Sus scrofa DNA ligase (LIG3)

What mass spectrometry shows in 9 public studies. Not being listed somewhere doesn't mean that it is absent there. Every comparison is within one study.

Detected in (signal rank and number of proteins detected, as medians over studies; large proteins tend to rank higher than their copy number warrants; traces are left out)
  granulosa cells: rank 1100 of 3700 (2 studies, 980 to 1200)
  pancreas: rank 2200 of 6500 (2 studies, 1800 to 2600)
  pancreatic ductal organoids: rank 2700 of 8300 (1 study)
  peripheral blood mononuclear cells: rank 1800 of 2800 (1 study)
  anterior pituitary cells: rank 2900 of 6400 (1 study)
  longissimus dorsi muscle: rank 3200 of 5100 (1 study)
  lung: rank 3800 of 6100 (1 study)